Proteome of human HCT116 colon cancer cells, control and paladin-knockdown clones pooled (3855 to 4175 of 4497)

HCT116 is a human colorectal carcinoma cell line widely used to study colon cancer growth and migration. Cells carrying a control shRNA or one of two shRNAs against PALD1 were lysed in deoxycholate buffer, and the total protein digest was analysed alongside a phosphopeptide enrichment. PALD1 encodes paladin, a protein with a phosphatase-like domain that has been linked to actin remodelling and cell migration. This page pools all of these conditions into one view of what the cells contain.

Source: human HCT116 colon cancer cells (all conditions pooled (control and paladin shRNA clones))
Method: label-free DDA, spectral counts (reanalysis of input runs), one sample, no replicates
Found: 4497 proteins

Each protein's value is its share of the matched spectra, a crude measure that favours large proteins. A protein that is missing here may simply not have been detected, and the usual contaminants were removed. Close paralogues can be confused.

| rank | gene | protein id | name | share (ppm) |
| --- | --- | --- | --- | --- |
| 3855 | PNISR | Q8TF01 | Arginine/serine-rich protein PNISR | 24 |
| 3856 | UBE2E3 | Q969T4 | Ubiquitin-conjugating enzyme E2 E3 | 24 |
| 3857 | RAB6B | Q9NRW1 | Ras-related protein Rab-6B | 24 |
| 3858 | PHC3 | Q8NDX5 | Polyhomeotic-like protein 3 | 24 |
| 3859 | MARK3 | P27448 | MAP/microtubule affinity-regulating kinase 3 | 24 |
| 3860 | MYL9 | P24844 | Myosin regulatory light polypeptide 9 | 24 |
| 3861 | CEP97 | Q8IW35 | Centrosomal protein of 97 kDa | 24 |
| 3862 | MIER1 | Q8N108 | Mesoderm induction early response protein 1 | 24 |
| 3863 | COPS9 | Q8WXC6 | COP9 signalosome complex subunit 9 | 24 |
| 3864 | CHCHD1 | Q96BP2 | Small ribosomal subunit protein mS37 | 24 |
| 3865 | SPINDOC | Q9BUA3 | Spindlin interactor and repressor of chromatin-binding protein | 24 |
| 3866 | DHRS1 | Q96LJ7 | Dehydrogenase/reductase SDR family member 1 | 24 |
| 3867 | DPYSL5 | Q9BPU6 | Dihydropyrimidinase-related protein 5 | 24 |
| 3868 | FAM21A | E7ESD2 | WASH complex subunit FAM21A | 24 |
| 3869 | ANAPC4 | Q9UJX5 | Anaphase-promoting complex subunit 4 | 24 |
| 3870 | FHIP2A | Q5W0V3 | FHF complex subunit HOOK interacting protein 2A | 24 |
| 3871 | LRSAM1 | Q6UWE0 | E3 ubiquitin-protein ligase LRSAM1 | 24 |
| 3872 | FOXRED1 | Q96CU9 | FAD-dependent oxidoreductase domain-containing protein 1 | 24 |
| 3873 | RRAS | P10301 | Ras-related protein R-Ras | 24 |
| 3874 | DTNBP1 | A6NFV8 | Dysbindin | 24 |
| 3875 | CDCA5 | B5MBX0 | Sororin | 24 |
| 3876 | INPP5K | C9JZB0 | Inositol polyphosphate 5-phosphatase K | 24 |
| 3877 | PDCD2 | Q16342 | Programmed cell death protein 2 | 24 |
| 3878 | MED1 | Q15648 | Mediator of RNA polymerase II transcription subunit 1 | 24 |
| 3879 | MTHFS | P49914 | 5-formyltetrahydrofolate cyclo-ligase | 24 |
| 3880 | CDC34 | P49427 | Ubiquitin-conjugating enzyme E2 R1 | 24 |
| 3881 | MOCS2 | O96007 | Molybdopterin synthase catalytic subunit | 24 |
| 3882 | ECE2 | O60344 | Endothelin-converting enzyme 2 | 24 |
| 3883 | TOR1A | O14656 | Torsin-1A | 24 |
| 3884 | BRAP | J3KNN7 | BRCA1-associated protein | 24 |
| 3885 | CCNDBP1 | H3BT91 | Cyclin-D1-binding protein 1 | 24 |
| 3886 | TTC9C | H0YDR3 | Tetratricopeptide repeat protein 9C | 24 |
| 3887 | TIPIN | G8JLE5 | TIMELESS-interacting protein | 24 |
| 3888 | TMEM50B | F8WDH1 | Transmembrane protein 50B | 24 |
| 3889 | DGKZ | Q13574 | Diacylglycerol kinase zeta | 24 |
| 3890 | ATOX1 | E5RGN3 | Copper transport protein ATOX1 | 24 |
| 3891 | MFSD10 | D6RIZ4 | Major facilitator superfamily domain-containing protein 10 | 24 |
| 3892 | FBXL18 | Q96ME1 | F-box/LRR-repeat protein 18 | 24 |
| 3893 | TMEM192 | Q8IY95 | Transmembrane protein 192 | 24 |
| 3894 | MED28 | Q9H204 | Mediator of RNA polymerase II transcription subunit 28 | 24 |
| 3895 | NSD3 | Q9BZ95 | Histone-lysine N-methyltransferase NSD3 | 24 |
| 3896 | CARS2 | Q9HA77 | Probable cysteine--tRNA ligase, mitochondrial | 24 |
| 3897 | CMC2 | Q9NRP2 | COX assembly mitochondrial protein 2 homolog | 24 |
| 3898 | ORC3 | Q9UBD5 | Origin recognition complex subunit 3 | 24 |
| 3899 | KIF3A | Q9Y496 | Kinesin-like protein KIF3A | 24 |
| 3900 | MALT1 | Q9UDY8 | Mucosa-associated lymphoid tissue lymphoma translocation protein 1 | 24 |
| 3901 | FARP1 | Q9Y4F1 | FERM, ARHGEF and pleckstrin domain-containing protein 1 | 24 |
| 3902 | POLR3E | Q9NVU0 | DNA-directed RNA polymerase III subunit RPC5 | 24 |
| 3903 | ACTR8 | Q9H981 | Actin-related protein 8 | 24 |
| 3904 | ACTR6 | Q9GZN1 | Actin-related protein 6 | 24 |
| 3905 | EP400 | Q96L91 | E1A-binding protein p400 | 22 |
| 3906 | GGA1 | Q9UJY5 | ADP-ribosylation factor-binding protein GGA1 | 22 |
| 3907 | TUT7 | Q5VYS8 | Terminal uridylyltransferase 7 | 22 |
| 3908 | PARD3 | Q5VWU8 | Partitioning defective 3 homolog | 22 |
| 3909 | UGT8 | Q16880 | 2-hydroxyacylsphingosine 1-beta-galactosyltransferase | 22 |
| 3910 | CD55 | P08174 | Complement decay-accelerating factor | 22 |
| 3911 | MRPS15 | P82914 | Small ribosomal subunit protein uS15m | 22 |
| 3912 | TBP | P20226 | TATA-box-binding protein | 22 |
| 3913 | NADK | O95544 | NAD kinase | 22 |
| 3914 | CNOT3 | O75175 | CCR4-NOT transcription complex subunit 3 | 22 |
| 3915 | LPCAT2 | Q7L5N7 | Lysophosphatidylcholine acyltransferase 2 | 22 |
| 3916 | SAPCD2 | Q86UD0 | Suppressor APC domain-containing protein 2 | 22 |
| 3917 | COMMD6 | Q7Z4G1 | COMM domain-containing protein 6 | 22 |
| 3918 | MKRN2 | Q9H000 | E3 ubiquitin-protein ligase makorin-2 | 22 |
| 3919 | COMMD10 | Q9Y6G5 | COMM domain-containing protein 10 | 22 |
| 3920 | OARD1 | Q9Y530 | ADP-ribose glycohydrolase OARD1 | 22 |
| 3921 | EXOC6B | Q9Y2D4 | Exocyst complex component 6B | 22 |
| 3922 | COG5 | Q9UP83 | Conserved oligomeric Golgi complex subunit 5 | 22 |
| 3923 | AMFR | Q9UKV5 | E3 ubiquitin-protein ligase AMFR | 22 |
| 3924 | UPF2 | Q9HAU5 | Regulator of nonsense transcripts 2 | 22 |
| 3925 | TIMM29 | Q9BSF4 | Mitochondrial import inner membrane translocase subunit Tim29 | 22 |
| 3926 | MAP2K7 | F6WCX7 | Dual-specificity mitogen-activated protein kinase kinase 7 | 22 |
| 3927 | SNX18 | Q96RF0 | Sorting nexin-18 | 22 |
| 3928 | PURB | Q96QR8 | Transcriptional regulator protein Pur-beta | 22 |
| 3929 | DTX3L | Q8TDB6 | E3 ubiquitin-protein ligase DTX3L | 22 |
| 3930 | RLIG1 | Q8N999 | RNA ligase 1 | 22 |
| 3931 | SLC25A29 | Q8N8R3 | Mitochondrial basic amino acids transporter | 22 |
| 3932 | PTRH1 | Q86Y79 | Peptidyl-tRNA hydrolase | 22 |
| 3933 | CHPF | F5H233 | Chondroitin sulfate synthase 2 | 22 |
| 3934 | MEN1 | O00255 | Menin | 22 |
| 3935 | YEATS4 | F8W0J4 | YEATS domain-containing protein 4 | 22 |
| 3936 | MED6 | G3V4A5 | Mediator of RNA polymerase II transcription subunit 6 | 22 |
| 3937 | PRAF2 | O60831 | PRA1 family protein 2 | 22 |
| 3938 | ZNF574 | Q6ZN55 | Zinc finger protein 574 | 22 |
| 3939 | TAF2 | Q6P1X5 | Transcription initiation factor TFIID subunit 2 | 22 |
| 3940 | TRAF2 | Q12933 | TNF receptor-associated factor 2 | 22 |
| 3941 | ITGB5 | P18084 | Integrin beta-5 | 22 |
| 3942 | FUCA1 | P04066 | Tissue alpha-L-fucosidase | 22 |
| 3943 | GBA1 | P04062 | Lysosomal acid glucosylceramidase | 22 |
| 3944 | DUSP11 | O75319 | RNA/RNP complex-1-interacting phosphatase | 22 |
| 3945 | PPP6R2 | O75170 | Serine/threonine-protein phosphatase 6 regulatory subunit 2 | 22 |
| 3946 | INPPL1 | O15357 | Phosphatidylinositol 3,4,5-trisphosphate 5-phosphatase 2 | 22 |
| 3947 | ZNF330 | E9PDK6 | Zinc finger protein 330 | 22 |
| 3948 | ZNF121 | P58317 | Zinc finger protein 121 | 22 |
| 3949 | SLFN5 | Q08AF3 | Schlafen family member 5 | 22 |
| 3950 | CYP24A1 | Q07973 | 1,25-dihydroxyvitamin D(3) 24-hydroxylase, mitochondrial | 22 |
| 3951 | RAI14 | Q9P0K7 | Ankycorbin | 22 |
| 3952 | LRWD1 | Q9UFC0 | Leucine-rich repeat and WD repeat-containing protein 1 | 22 |
| 3953 | MYL6B | P14649 | Myosin light chain 6B | 22 |
| 3954 | PPP1R12C | B5MEC7 | Protein phosphatase 1 regulatory subunit 12C | 22 |
| 3955 | TSEN2 | B7Z355 | cDNA FLJ55685, highly similar to tRNA-splicing endonuclease subunit Sen2 (EC 3.1.27.9) | 22 |
| 3956 | WDR54 | C9J016 | WD repeat-containing protein 54 | 22 |
| 3957 | TAF9 | D6RIE8 | Transcription initiation factor TFIID subunit 9 | 22 |
| 3958 | RAB22A | Q9UL26 | Ras-related protein Rab-22A | 22 |
| 3959 | NFKBIE | O00221 | NF-kappa-B inhibitor epsilon | 22 |
| 3960 | PPP1R18 | G8JLJ4 | Phostensin | 22 |
| 3961 | MAX | G3V5L1 | Protein max | 22 |
| 3962 | MAP7 | Q14244 | Ensconsin | 22 |
| 3963 | KNTC1 | P50748 | Kinetochore-associated protein 1 | 22 |
| 3964 | GOLPH3 | Q9H4A6 | Golgi phosphoprotein 3 | 22 |
| 3965 | DLG3 | Q5JUW8 | Discs, large homolog 3 (Neuroendocrine-dlg, Drosophila) | 22 |
| 3966 | CCNC | G5E954 | Cyclin C, isoform CRA_c | 22 |
| 3967 | TRIM65 | H0YGS7 | Tripartite motif-containing protein 65 | 22 |
| 3968 | SCD | O00767 | Stearoyl-CoA desaturase | 22 |
| 3969 | GPC4 | O75487 | Glypican-4 | 22 |
| 3970 | TOM1L1 | O75674 | TOM1-like protein 1 | 22 |
| 3971 | CCNK | O75909 | Cyclin-K | 22 |
| 3972 | BRAF | P15056 | Serine/threonine-protein kinase B-raf | 22 |
| 3973 | PRKCA | P17252 | Protein kinase C alpha type | 22 |
| 3974 | KITLG | P21583 | Kit ligand | 22 |
| 3975 | SIX4 | Q9UIU6 | Homeobox protein SIX4 | 22 |
| 3976 | PREPL | Q4J6C6 | Prolyl endopeptidase-like | 22 |
| 3977 | ARID4B | Q4LE39 | AT-rich interactive domain-containing protein 4B | 22 |
| 3978 | PDCD4 | Q53EL6 | Programmed cell death protein 4 | 22 |
| 3979 | LRRC8E | Q6NSJ5 | Volume-regulated anion channel subunit LRRC8E | 22 |
| 3980 | LGMN | Q99538 | Legumain | 22 |
| 3981 | HPS6 | Q86YV9 | BLOC-2 complex member HPS6 | 22 |
| 3982 | EXOC8 | Q8IYI6 | Exocyst complex component 8 | 22 |
| 3983 | MICU2 | Q8IYU8 | Calcium uptake protein 2, mitochondrial | 22 |
| 3984 | CLYBL | Q8N0X4 | Citramalyl-CoA lyase, mitochondrial | 22 |
| 3985 | LZIC | Q8WZA0 | Protein LZIC | 22 |
| 3986 | DUS3L | Q96G46 | tRNA-dihydrouridine(47) synthase [NAD(P)(+)]-like | 22 |
| 3987 | TMEM41A | Q96HV5 | Transmembrane protein 41A | 22 |
| 3988 | COG3 | Q96JB2 | Conserved oligomeric Golgi complex subunit 3 | 22 |
| 3989 | SPRY4 | Q9C004 | Protein sprouty homolog 4 | 22 |
| 3990 | MRGBP | Q9NV56 | MRG/MORF4L-binding protein | 22 |
| 3991 | INTS13 | Q9NVM9 | Integrator complex subunit 13 | 22 |
| 3992 | CZIB | Q9NWV4 | CXXC motif containing zinc binding protein | 22 |
| 3993 | ZNHIT2 | Q9UHR6 | Zinc finger HIT domain-containing protein 2 | 22 |
| 3994 | EPN1 | Q9Y6I3 | Epsin-1 | 22 |
| 3995 | PLOD2 | E7ETU9 | Procollagen-lysine,2-oxoglutarate 5-dioxygenase 2 | 22 |
| 3996 | LRRC42 | Q9Y546 | Leucine-rich repeat-containing protein 42 | 22 |
| 3997 | HOOK3 | Q86VS8 | Protein Hook homolog 3 | 19 |
| 3998 | ACOT13 | Q9NPJ3 | Acyl-coenzyme A thioesterase 13 | 19 |
| 3999 | SRR | I3L3N0 | Serine racemase | 19 |
| 4000 | FAM195B | I3L2L5 | Protein FAM195B | 19 |
| 4001 | SRGAP2 | H0Y4C3 | SLIT-ROBO Rho GTPase-activating protein 2 | 19 |
| 4002 | ECT2 | G5E9L8 | Epithelial cell transforming sequence 2 oncogene, isoform CRA_b | 19 |
| 4003 | STX3 | F8W9Y0 | Syntaxin-3 | 19 |
| 4004 | RPS6KB1 | P23443 | Ribosomal protein S6 kinase beta-1 | 19 |
| 4005 | KBTBD6 | F5GZN7 | Kelch repeat and BTB domain-containing protein 6 | 19 |
| 4006 | RBM27 | Q9P2N5 | RNA-binding protein 27 | 19 |
| 4007 | PIGG | E7EWV1 | GPI ethanolamine phosphate transferase 2 | 19 |
| 4008 | PSEN1 | E7ES96 | Presenilin-1 | 19 |
| 4009 | NUDT12 | E7EM93 | Peroxisomal NADH pyrophosphatase NUDT12 | 19 |
| 4010 | METTL5 | B8ZZC8 | Methyltransferase-like protein 5 | 19 |
| 4011 | TNFRSF10B | B7Z588 | Tumor necrosis factor receptor superfamily member 10B | 19 |
| 4012 | MEAF6 | Q9HAF1 | Chromatin modification-related protein MEAF6 | 19 |
| 4013 | CASC3 | O15234 | Protein CASC3 | 19 |
| 4014 | KDELR3 | O43731 | ER lumen protein-retaining receptor 3 | 19 |
| 4015 | HEXA | P06865 | Beta-hexosaminidase subunit alpha | 19 |
| 4016 | CTSL | P07711 | Procathepsin L | 19 |
| 4017 | MAP2 | P11137 | Microtubule-associated protein 2 | 19 |
| 4018 | GPD1 | P21695 | Glycerol-3-phosphate dehydrogenase [NAD(+)], cytoplasmic | 19 |
| 4019 | XPA | P23025 | DNA repair protein complementing XP-A cells | 19 |
| 4020 | S100A2 | P29034 | Protein S100-A2 | 19 |
| 4021 | RBMS1 | P29558 | RNA-binding motif, single-stranded-interacting protein 1 | 19 |
| 4022 | TMTC3 | Q6ZXV5 | Protein O-mannosyl-transferase TMTC3 | 19 |
| 4023 | ARHGAP8 | P85298 | Rho GTPase-activating protein 8 | 19 |
| 4024 | SLMAP | Q14BN4 | Sarcolemmal membrane-associated protein | 19 |
| 4025 | STXBP5 | Q5T5C0 | Syntaxin-binding protein 5 | 19 |
| 4026 | SIRPB1 | Q5TFQ8 | Signal-regulatory protein beta-1 isoform 3 | 19 |
| 4027 | MTARC1 | Q5VT66 | Mitochondrial amidoxime-reducing component 1 | 19 |
| 4028 | RSBN1 | Q5VWQ0 | Lysine-specific demethylase 9 | 19 |
| 4029 | AMD1 | Q5VXN5 | Adenosylmethionine decarboxylase 1 | 19 |
| 4030 | APOBEC3F | Q8IUX4 | DNA dC->dU-editing enzyme APOBEC-3F | 19 |
| 4031 | SRSF8 | Q9BRL6 | Serine/arginine-rich splicing factor 8 | 19 |
| 4032 | BLOC1S2 | Q6QNY1 | Biogenesis of lysosome-related organelles complex 1 subunit 2 | 19 |
| 4033 | DUS1L | H0YGW8 | tRNA-dihydrouridine(16/17) synthase | 19 |
| 4034 | BCAM | P50895 | Basal cell adhesion molecule | 19 |
| 4035 | MCAM | P43121 | Cell surface glycoprotein MUC18 | 19 |
| 4036 | SOAT1 | P35610 | Sterol O-acyltransferase 1 | 19 |
| 4037 | APC | P25054 | Adenomatous polyposis coli protein | 19 |
| 4038 | CLTB | P09497 | Clathrin light chain B | 19 |
| 4039 | FRYL | O94915 | Protein furry homolog-like | 19 |
| 4040 | FNDC3A | G5E9X3 | Fibronectin type III domain containing 3A, isoform CRA_f | 19 |
| 4041 | RGPD4 | J3KNY6 | RanBP2-like and GRIP domain-containing protein 4 | 19 |
| 4042 | RXRB | F8VZR5 | Retinoic acid receptor RXR-beta | 19 |
| 4043 | PODXL | F5GWY5 | Podocalyxin | 19 |
| 4044 | XPC | Q01831 | DNA repair protein complementing XP-C cells | 19 |
| 4045 | MYO5A | Q9Y4I1 | Unconventional myosin-Va | 19 |
| 4046 | ZMYM3 | Q14202 | Zinc finger MYM-type protein 3 | 19 |
| 4047 | NAA16 | Q6N069 | N-alpha-acetyltransferase 16, NatA auxiliary subunit | 19 |
| 4048 | GFER | P55789 | FAD-linked sulfhydryl oxidase ALR | 19 |
| 4049 | POLE2 | P56282 | DNA polymerase epsilon subunit 2 | 19 |
| 4050 | DDR1 | Q08345 | Epithelial discoidin domain-containing receptor 1 | 19 |
| 4051 | EXOC3 | O60645 | Exocyst complex component 3 | 19 |
| 4052 | SAMD1 | Q6SPF0 | Sterile alpha motif domain-containing protein 1 | 19 |
| 4053 | USP34 | Q70CQ2 | Ubiquitin carboxyl-terminal hydrolase 34 | 19 |
| 4054 | NOL8 | Q76FK4 | Nucleolar protein 8 | 19 |
| 4055 | VPS52 | Q8N1B4 | Vacuolar protein sorting-associated protein 52 homolog | 19 |
| 4056 | GPD1L | Q8N335 | Glycerol-3-phosphate dehydrogenase 1-like protein | 19 |
| 4057 | NFATC2IP | Q8NCF5 | NFATC2-interacting protein | 19 |
| 4058 | SSH3 | Q8TE77 | Protein phosphatase Slingshot homolog 3 | 19 |
| 4059 | OTULIN | Q96BN8 | Ubiquitin thioesterase otulin | 19 |
| 4060 | STARD7 | Q9NQZ5 | StAR-related lipid transfer protein 7, mitochondrial | 19 |
| 4061 | RELCH | Q9P260 | RAB11-binding protein RELCH | 19 |
| 4062 | RNF14 | Q9UBS8 | E3 ubiquitin-protein ligase RNF14 | 19 |
| 4063 | FTSJ1 | Q9UET6 | tRNA (cytidine(32)/guanosine(34)-2'-O)-methyltransferase | 19 |
| 4064 | VTI1B | Q9UEU0 | Vesicle transport through interaction with t-SNAREs homolog 1B | 19 |
| 4065 | STEAP3 | Q658P3 | Metalloreductase STEAP3 | 19 |
| 4066 | HSPA13 | P48723 | Heat shock 70 kDa protein 13 | 19 |
| 4067 | ARHGEF12 | E9PMR6 | Rho guanine nucleotide exchange factor 12 | 19 |
| 4068 | PTDSS2 | Q9BVG9 | Phosphatidylserine synthase 2 | 19 |
| 4069 | SMYD3 | Q9H7B4 | Histone-lysine N-methyltransferase SMYD3 | 19 |
| 4070 | COQ3 | Q9NZJ6 | Ubiquinone biosynthesis O-methyltransferase, mitochondrial | 19 |
| 4071 | MRPS16 | Q9Y3D3 | Small ribosomal subunit protein bS16m | 19 |
| 4072 | ENPP4 | Q9Y6X5 | Bis(5'-adenosyl)-triphosphatase ENPP4 | 19 |
| 4073 | EEFSEC | P57772 | Selenocysteine-specific elongation factor | 19 |
| 4074 | EIF4ENIF1 | Q9NRA8 | Eukaryotic translation initiation factor 4E transporter | 19 |
| 4075 | VPS11 | Q9H270 | Vacuolar protein sorting-associated protein 11 homolog | 19 |
| 4076 | CCDC12 | Q8WUD4 | Coiled-coil domain-containing protein 12 | 19 |
| 4077 | ABHD12 | Q8N2K0 | Lysophosphatidylserine lipase ABHD12 | 19 |
| 4078 | ZDHHC13 | Q8IUH4 | Palmitoyltransferase ZDHHC13 | 19 |
| 4079 | AHCYL2 | Q96HN2 | Adenosylhomocysteinase 3 | 19 |
| 4080 | ZNF281 | Q9Y2X9 | Zinc finger protein 281 | 19 |
| 4081 | ORC5 | O43913 | Origin recognition complex subunit 5 | 19 |
| 4082 | UTRN | P46939 | Utrophin | 19 |
| 4083 | TBC1D8B | Q0IIM8 | TBC1 domain family member 8B | 19 |
| 4084 | DSN1 | Q9H410 | Kinetochore-associated protein DSN1 homolog | 19 |
| 4085 | SUGP1 | Q8IWZ8 | SURP and G-patch domain-containing protein 1 | 19 |
| 4086 | CCNL2 | Q96S94 | Cyclin-L2 | 19 |
| 4087 | MAP7D3 | Q8IWC1 | MAP7 domain-containing protein 3 | 19 |
| 4088 | GPRC5A | Q8NFJ5 | Retinoic acid-induced protein 3 | 19 |
| 4089 | CDAN1 | Q8IWY9 | Codanin-1 | 19 |
| 4090 | DCUN1D3 | Q8IWE4 | DCN1-like protein 3 | 19 |
| 4091 | BLOC1S5 | Q8TDH9 | Biogenesis of lysosome-related organelles complex 1 subunit 5 | 19 |
| 4092 | RABEPK | Q7Z6M1 | Rab9 effector protein with kelch motifs | 19 |
| 4093 | KIAA1671 | Q9BY89 | Uncharacterized protein KIAA1671 | 19 |
| 4094 | ZKSCAN1 | P17029 | Zinc finger protein with KRAB and SCAN domains 1 | 19 |
| 4095 | GPAT4 | Q86UL3 | Glycerol-3-phosphate acyltransferase 4 | 19 |
| 4096 | POGLUT1 | Q8NBL1 | Protein O-glucosyltransferase 1 | 19 |
| 4097 | COG8 | Q96MW5 | Conserved oligomeric Golgi complex subunit 8 | 19 |
| 4098 | PPP1R13L | Q8WUF5 | RelA-associated inhibitor | 19 |
| 4099 | PRCC | Q92733 | Proline-rich protein PRCC | 19 |
| 4100 | YIPF5 | Q969M3 | Protein YIPF5 | 19 |
| 4101 | SLC27A2 | O14975 | Long-chain fatty acid transport protein 2 | 16 |
| 4102 | MTCL2 | O94964 | Microtubule cross-linking factor 2 | 16 |
| 4103 | TMEM50A | O95807 | Transmembrane protein 50A | 16 |
| 4104 | RB1 | P06400 | Retinoblastoma-associated protein | 16 |
| 4105 | ALAS1 | P13196 | 5-aminolevulinate synthase, non-specific, mitochondrial | 16 |
| 4106 | STX2 | P32856 | Syntaxin-2 | 16 |
| 4107 | CDK8 | P49336 | Cyclin-dependent kinase 8 | 16 |
| 4108 | VAMP7 | P51809 | Vesicle-associated membrane protein 7 | 16 |
| 4109 | EFNB1 | P98172 | Ephrin-B1 | 16 |
| 4110 | WRN | Q14191 | Bifunctional 3'-5' exonuclease/ATP-dependent helicase WRN | 16 |
| 4111 | DSC2 | Q02487 | Desmocollin-2 | 16 |
| 4112 | APLP2 | Q06481 | Amyloid beta precursor like protein 2 | 16 |
| 4113 | OGFOD3 | Q6PK18 | 2-oxoglutarate and iron-dependent oxygenase domain-containing protein 3 | 16 |
| 4114 | DESI1 | Q6ICB0 | Desumoylating isopeptidase 1 | 16 |
| 4115 | PLEKHA1 | Q5RGS4 | Pleckstrin homology domain-containing family A member 1 | 16 |
| 4116 | MANBA | O00462 | Beta-mannosidase | 16 |
| 4117 | ALKBH1 | Q13686 | Nucleic acid dioxygenase ALKBH1 | 16 |
| 4118 | TP53BP2 | Q13625 | Apoptosis-stimulating of p53 protein 2 | 16 |
| 4119 | PARG | Q86W56 | Poly(ADP-ribose) glycohydrolase | 16 |
| 4120 | CHMP3 | Q9Y3E7 | Charged multivesicular body protein 3 | 16 |
| 4121 | CIT | O14578 | Citron Rho-interacting kinase | 16 |
| 4122 | LAMTOR2 | Q9Y2Q5 | Ragulator complex protein LAMTOR2 | 16 |
| 4123 | WASL | O00401 | Actin nucleation-promoting factor WASL | 16 |
| 4124 | DCTN3 | Q8NB28 | Dynactin 3 (P22), isoform CRA_a | 16 |
| 4125 | PYGM | P11217 | Glycogen phosphorylase, muscle form | 16 |
| 4126 | EIF1B | O60739 | Eukaryotic translation initiation factor 1b | 16 |
| 4127 | PPP2R5C | Q96B13 | Protein phosphatase 2, regulatory subunit B', gamma isoform | 16 |
| 4128 | RANBP10 | Q6VN20 | Ran-binding protein 10 | 16 |
| 4129 | TAP2 | Q03519 | Antigen peptide transporter 2 | 16 |
| 4130 | CSNK1G3 | Q9Y6M4 | Casein kinase I isoform gamma-3 | 16 |
| 4131 | PFKFB2 | B4DY91 | Fructose-2,6-bisphosphatase | 16 |
| 4132 | PPM1F | P49593 | Protein phosphatase 1F | 16 |
| 4133 | PBXIP1 | F5H2F6 | Pre-B-cell leukemia transcription factor-interacting protein 1 | 16 |
| 4134 | ATXN3 | G3V3R7 | Ataxin-3 | 16 |
| 4135 | TXNDC15 | H0Y997 | Thioredoxin domain-containing protein 15 | 16 |
| 4136 | METTL2B | H7C4Z8 | Methyltransferase-like protein 2B | 16 |
| 4137 | SLC35F6 | Q8N357 | Solute carrier family 35 member F6 | 16 |
| 4138 | AVL9 | Q8NBF6 | Late secretory pathway protein AVL9 homolog | 16 |
| 4139 | TRAPPC8 | J3KSL8 | Trafficking protein particle complex subunit 8 | 16 |
| 4140 | TMEM87A | Q8NBN3 | Transmembrane protein 87A | 16 |
| 4141 | WASF1 | Q92558 | Actin-binding protein WASF1 | 16 |
| 4142 | VPS33A | Q96AX1 | Vacuolar protein sorting-associated protein 33A | 16 |
| 4143 | SKA1 | Q96BD8 | SKA complex subunit 1 | 16 |
| 4144 | ARAP1 | Q96P48 | Arf-GAP with Rho-GAP domain, ANK repeat and PH domain-containing protein 1 | 16 |
| 4145 | FYTTD1 | Q96QD9 | UAP56-interacting factor | 16 |
| 4146 | KLF16 | Q9BXK1 | Krueppel-like factor 16 | 16 |
| 4147 | NSRP1 | Q9H0G5 | Nuclear speckle splicing regulatory protein 1 | 16 |
| 4148 | DEF6 | Q9H4E7 | Differentially expressed in FDCP 6 homolog | 16 |
| 4149 | FBXO6 | Q9NRD1 | F-box only protein 6 | 16 |
| 4150 | MIOS | Q9NXC5 | GATOR2 complex protein MIOS | 16 |
| 4151 | ING1 | Q9UK53 | Inhibitor of growth protein 1 | 16 |
| 4152 | FBXW11 | Q9UKB1 | F-box/WD repeat-containing protein 11 | 16 |
| 4153 | MCRS1 | Q96EZ8 | Microspherule protein 1 | 16 |
| 4154 | NEBL | O76041 | Nebulette | 16 |
| 4155 | CHD3 | Q12873 | Chromodomain-helicase-DNA-binding protein 3 | 16 |
| 4156 | ADO | Q96SZ5 | 2-aminoethanethiol dioxygenase | 16 |
| 4157 | CEP41 | Q9BYV8 | Centrosomal protein of 41 kDa | 16 |
| 4158 | DOCK5 | Q9H7D0 | Dedicator of cytokinesis protein 5 | 16 |
| 4159 | MED17 | Q9NVC6 | Mediator of RNA polymerase II transcription subunit 17 | 16 |
| 4160 | DNAJC17 | Q9NVM6 | DnaJ homolog subfamily C member 17 | 16 |
| 4161 | MTUS1 | Q9ULD2 | Microtubule-associated tumor suppressor 1 | 16 |
| 4162 | COG6 | Q9Y2V7 | Conserved oligomeric Golgi complex subunit 6 | 16 |
| 4163 | SLC30A1 | Q9Y6M5 | Proton-coupled zinc antiporter SLC30A1 | 16 |
| 4164 | CLSPN | Q9HAW4 | Claspin | 16 |
| 4165 | NHEJ1 | Q9H9Q4 | Non-homologous end-joining factor 1 | 16 |
| 4166 | PKP2 | Q99959 | Plakophilin-2 | 16 |
| 4167 | DGCR8 | Q8WYQ5 | Microprocessor complex subunit DGCR8 | 16 |
| 4168 | PPP1R21 | Q6ZMI0 | Protein phosphatase 1 regulatory subunit 21 | 16 |
| 4169 | AUH | Q13825 | Methylglutaconyl-CoA hydratase, mitochondrial | 16 |
| 4170 | PPIL2 | Q13356 | RING-type E3 ubiquitin-protein ligase PPIL2 | 16 |
| 4171 | SKP2 | Q13309 | S-phase kinase-associated protein 2 | 16 |
| 4172 | ALDH6A1 | Q02252 | Methylmalonate-semialdehyde/malonate-semialdehyde dehydrogenase [acylating], mitochondrial | 16 |
| 4173 | NR2F1 | P10589 | COUP transcription factor 1 | 16 |
| 4174 | CNOT4 | O95628 | CCR4-NOT transcription complex subunit 4 | 16 |
| 4175 | STRBP | Q96SI9 | Spermatid perinuclear RNA-binding protein | 16 |